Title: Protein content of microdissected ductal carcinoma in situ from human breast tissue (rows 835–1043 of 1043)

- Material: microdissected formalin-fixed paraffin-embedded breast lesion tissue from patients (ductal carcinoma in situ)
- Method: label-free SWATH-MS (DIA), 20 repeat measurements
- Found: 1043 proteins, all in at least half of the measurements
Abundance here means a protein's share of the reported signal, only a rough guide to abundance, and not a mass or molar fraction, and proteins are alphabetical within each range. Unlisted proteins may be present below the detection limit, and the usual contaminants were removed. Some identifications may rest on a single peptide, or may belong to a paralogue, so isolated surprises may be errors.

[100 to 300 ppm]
ACAA2 [P42765]; ACTR1A [P61163]; AHCYL1 [O43865]; AHSG [P02765]; AK1 [P00568]; AK3 [Q9UIJ7]; AKR1C4/AKR1C3/AKR1C1 [P17516]; ALDH18A1 [P54886]; APOA2 [P02652]; ARF4 [P18085]; ARHGAP1 [Q07960]; ARPC2 [O15144]; CAPRIN1 [Q14444].
CBX3 [Q13185]; CD163 [Q86VB7]; CD59 [P13987]; CKMT1A [P12532]; CNN2 [Q99439]; CORO1C [Q9ULV4]; CRKL [P46109]; CTNNB1 [P35222]; DARS1 [P14868]; DDI2 [Q5TDH0]; DIABLO [Q9NR28]; EFHD2 [Q96C19]; EIF2B5 [Q13144].
EIF2S3/EIF2S3B [P41091]; EIF4G1 [Q04637]; EIF4H [Q15056]; EIF5 [P55010]; EMD [P50402]; ERAP1 [Q9NZ08]; FH [P07954]; FLNC [Q14315]; FUCA1 [P04066]; GFM1 [Q96RP9]; GFPT1 [Q06210]; GOT1 [P17174]; GPX3 [P22352].
GRB2 [P62993]; GSR [P00390]; GSTK1 [Q9Y2Q3]; HMGB1 [P09429]; HSD17B4 [P51659]; HSD17B8 [Q92506]; ILK [Q13418]; IMPA1 [P29218]; JPT2 [Q9H910]; LPP [Q93052]; LRRC59 [Q96AG4]; LUC7L2 [Q9Y383]; MAOA [P21397].
MAOB [P27338]; MAPK3 [P27361]; MTDH [Q86UE4]; MYOF [Q9NZM1]; NDUFA2 [O43678]; NSFL1C [Q9UNZ2]; OCIAD1 [Q9NX40]; ORM2 [P19652]; PAICS [P22234]; PCBD1 [P61457]; PDCD4 [Q53EL6]; PDLIM2 [Q96JY6]; PDLIM5 [Q96HC4].
PFDN2 [Q9UHV9]; PGAM5 [Q96HS1]; POR [P16435]; PPT1 [P50897]; PSMA3 [P25788]; RBM14 [Q96PK6]; RBM3 [P98179]; REEP5 [Q00765]; RPS23 [P62266]; RPS24 [P62847]; SDHA [P31040]; SEC13 [P55735]; SERPINB9 [P50453].
SLC25A24 [Q6NUK1]; SNU13 [P55769]; SNX2 [O60749]; SPCS3 [P61009]; STT3A [P46977]; SUCLG2 [Q96I99]; TARS1 [P26639]; TPP1 [O14773]; UQCRC2 [P22695]; USP14 [P54578]; YBX1 [P67809]; YWHAH [Q04917].

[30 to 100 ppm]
AARS1 [P49588]; ACACA [Q13085]; ACO1 [P21399]; ADAR [P55265]; ADD1 [P35611]; ADH5 [P11766]; ADSS2 [P30520]; AIFM1 [O95831]; ARPC1B [O15143]; ATP5PB [P24539]; ATP6V1G1 [O75348]; B2M [P61769]; B7Z8M7 (cDNA FLJ57768, highly similar to Ras-related protein Rab-1A); BASP1 [P80723]; BST2 [Q10589]; CALR [P27797]; CALU [O43852]; CAPN2 [P17655]; CAV1 [Q03135]; CD44 [P16070]; CHMP2A [O43633]; CLTB [P09497]; CNPY2 [Q9Y2B0].
COMP [P49747]; CPNE3 [O75131]; CPPED1 [Q9BRF8]; CSE1L [P55060]; CSNK2A1/CSNK2A3 [P68400]; CYB5A [P00167]; DCPS [Q96C86]; DKC1 [O60832]; DNASE2 [O00115]; E9PLQ8; EIF3B [P55884]; ELANE [P08246]; EPB41L2 [O43491]; EPPK1 [P58107]; ERO1A [Q96HE7]; FERMT3 [Q86UX7]; FLOT1 [O75955]; G3BP1 [Q13283]; GET3 [O43681]; GLIPR2 [Q9H4G4]; GPD2 [P43304]; GPX1 [P07203]; HINT2 [Q9BX68].
HMGB2 [P26583]; HNRNPA0 [Q13151]; HNRNPUL1 [Q9BUJ2]; HSPA2 [P54652]; IARS1 [P41252]; IRF2BP2 [Q7Z5L9]; IRGQ [Q8WZA9]; JUP [P14923]; KIF5B [P33176]; LARS1 [Q9P2J5]; LRP1 [Q07954]; MARCKSL1 [P49006]; ME2 [P23368]; MGP [P08493]; NAPRT [Q6XQN6]; NARS1 [O43776]; NASP [P49321]; NDUFB11 [Q9NX14]; NES [P48681]; NUCB1 [Q02818]; NUDC [Q9Y266]; NUP210 [Q8TEM1]; OAS3 [Q9Y6K5].
OPA1 [O60313]; PAXX [Q9BUH6]; PC [P11498]; PCNA [P12004]; PDCD5 [O14737]; PDXK [O00764]; PFKP [Q01813]; PGM1 [P36871]; PLGRKT [Q9HBL7]; PLOD3 [O60568]; PPBP [P02775]; PPM1F [P49593]; PPP1CA [P62136]; PRKAR1A [P10644]; PSMB9 [P28065]; PSMD2 [Q13200]; PSMD3 [O43242]; RAB2A [P61019]; RAB5C [P51148]; RBBP4 [Q09028]; RCC1 [P18754]; REEP6 [Q96HR9]; RNPS1 [Q15287].
RO60 [P10155]; RPL27 [P61353]; RPN2 [P04844]; SEC61B [P60468]; SF3B3 [Q15393]; SLC25A11 [Q02978]; SNRPD1 [P62314]; SNRPE [P62304]; SORBS1 [Q9BX66]; SPTA1 [P02549]; TARDBP [Q13148]; TES [Q9UGI8]; TMED10 [P49755]; TMEM205 [Q6UW68]; TMX1 [Q9H3N1]; TSN [Q15631]; TUBB2A [Q13885].

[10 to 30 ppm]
APOL2 [Q9BQE5]; CHTOP [Q9Y3Y2]; CTBP1 [Q13363]; IDH3A [P50213]; OXA1L [Q15070]; PURA [Q00577]; SAR1A/SAR1B [Q9NR31]; SLC12A2 [P55011]; SYNGR2 [O43760]; TICAM2/TMED7 [Q86XR7].